# PG O-18:1_16:0

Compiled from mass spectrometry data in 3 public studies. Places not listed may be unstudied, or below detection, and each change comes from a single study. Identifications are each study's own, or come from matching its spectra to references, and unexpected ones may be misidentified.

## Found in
  stool (Homo sapiens) — 1 study
  A549 cells (Homo sapiens with Rickettsia parkeri) — 1 study
  feces (Mus musculus) — 1 study

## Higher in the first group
  human A549 cells | Rickettsia parkeri infection (4 days) vs mock-infected | quantified only in R. parkeri infected (n=5)